**jupa Junction plakoglobin a in Danio rerio**

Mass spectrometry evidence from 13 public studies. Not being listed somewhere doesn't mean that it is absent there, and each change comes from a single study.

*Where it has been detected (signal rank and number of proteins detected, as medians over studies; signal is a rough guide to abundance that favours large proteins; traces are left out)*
  larva: #580 of 6000 (1 study)
  embryo: #740 of 7700 (1 study)
  sperm: #590 of 4700 (1 study)
  ventricle: #670 of 5000 (1 study)
  atrium: #740 of 5300 (1 study)
  gastrointestinal tract: #480 of 1700 (1 study)
  larval trunk: #920 of 5700 (1 study)
  eye: #720 of 2700 (1 study)
  retina: #560 of 1300 (1 study)
  liver: #1300 of 5200 (1 study)
  heart: #760 of 1200 (1 study)
  endothelial cells: #1300 of 2000 (1 study)
  PAC2 cells: #3600 of 6400 (1 study)

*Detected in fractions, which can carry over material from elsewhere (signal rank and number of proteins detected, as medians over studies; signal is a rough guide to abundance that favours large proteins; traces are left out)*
  lens, nucleus: #150 of 1500 (1 study)
  lens, cortex: #260 of 1600 (1 study)

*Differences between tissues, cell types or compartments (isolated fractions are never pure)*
  lens of adult wild-type AB zebrafish | lens nucleus vs lens cortex | 2.2x higher (n=3)